HexCer 38:1;O3

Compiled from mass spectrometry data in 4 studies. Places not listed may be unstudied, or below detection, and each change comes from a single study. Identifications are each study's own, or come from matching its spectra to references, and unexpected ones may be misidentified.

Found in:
• brain (Mesocricetus auratus)  1 study
• feces (Mus musculus)  1 study
• hippocampus (Rattus norvegicus)  1 study

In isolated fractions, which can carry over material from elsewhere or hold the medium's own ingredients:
• skeletal muscle, mitochondria (Mus musculus)  1 study